== Small molecules identified in white rhinoceros feces by LC-MS/MS ==

Feces from white rhinoceroses held at a zoo were extracted with methanol and analysed by reversed-phase liquid chromatography with tandem mass spectrometry in positive ion mode. Compounds were named by matching their fragment spectra against reference libraries, which tends to recover a small set of well-characterised molecules, not a full inventory of the gut contents.

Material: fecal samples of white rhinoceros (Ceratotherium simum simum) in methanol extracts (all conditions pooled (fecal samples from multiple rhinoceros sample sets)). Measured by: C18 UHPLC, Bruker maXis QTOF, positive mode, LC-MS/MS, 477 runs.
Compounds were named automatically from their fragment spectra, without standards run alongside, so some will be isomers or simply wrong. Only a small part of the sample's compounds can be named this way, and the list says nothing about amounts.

molecule	runs found in
Phenylalanine	373/477
Kynurenic acid	131/477
Tyrosine	101/477
Riboflavin	93/477
Tryptophan	93/477
Pyridoxine	88/477
Quinaldic acid	36/477
Trihydroxycholestanoic acid	25/477

The aromatic amino acids phenylalanine, tyrosine and tryptophan were each identified, alongside kynurenic acid and quinaldic acid, two products of tryptophan breakdown; gut bacteria can form the latter from the former. Riboflavin and pyridoxine (vitamins B2 and B6) may come from the plant diet or from microbial synthesis in the hindgut of this herbivore. The bile-acid identification rests on library matching, and similar trihydroxylated bile acids are hard to tell apart this way.